## WNK1 (Serine/threonine-protein kinase WNK1) in Sus scrofa [Q6R2V0]

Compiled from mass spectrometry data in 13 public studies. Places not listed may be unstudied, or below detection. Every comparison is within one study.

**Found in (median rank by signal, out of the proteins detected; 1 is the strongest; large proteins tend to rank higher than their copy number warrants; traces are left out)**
* left atrium; no. 1100 of 5200 (1 study)
* caudate nucleus; no. 1500 of 5100 (1 study)
* right atrium; no. 1600 of 5200 (1 study)
* cerebral cortex; no. 1500 of 4600 (1 study)
* left ventricle; no. 1600 of 5000 (1 study)
* pancreatic ductal organoids; no. 2200 of 8300 (1 study)
* right ventricle; no. 1700 of 5000 (1 study)
* fermented sausage (Sus scrofa with Lactococcus lactis); no. 1100 of 1900 (1 study)
* endometrium; no. 1800 of 5100 (1 study)
* pancreas; no. 2300 of 6500 (2 studies, 1800 to 2700)
* heart; no. 1400 of 2400 (1 study)
* lung; no. 2700 of 6100 (1 study)
* anterior pituitary cells; no. 2800 of 6400 (1 study)
* lung; no. 2700 of 4600 (1 study)
* liver; no. 3300 of 5600 (1 study)

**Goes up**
* longissimus dorsi muscle of small-body Lijiang pigs | 6 months vs 0 months old, small-body Lijiang pigs | 1.8x (n=3)